# Uncharacterized protein (TGGT1_261740), Toxoplasma gondii

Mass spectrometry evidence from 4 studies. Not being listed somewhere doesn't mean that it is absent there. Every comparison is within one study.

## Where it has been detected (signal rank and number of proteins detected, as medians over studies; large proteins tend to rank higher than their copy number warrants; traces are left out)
• cultured cells	no. 250 of 2600 (1 study)
• tachyzoites	no. 370 of 4400 (3 studies, 130 to 1400)

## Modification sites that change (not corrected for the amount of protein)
• S92 phosphorylation (TGGT1_261740): RON13 knock-down complemented with wild-type RON13 vs complemented with catalytically dead RON13 [extracellular RH ΔKu80 Toxoplasma gondii tachyzoites harvested from human foreskin fibroblast cultures]: 13× higher (n=4)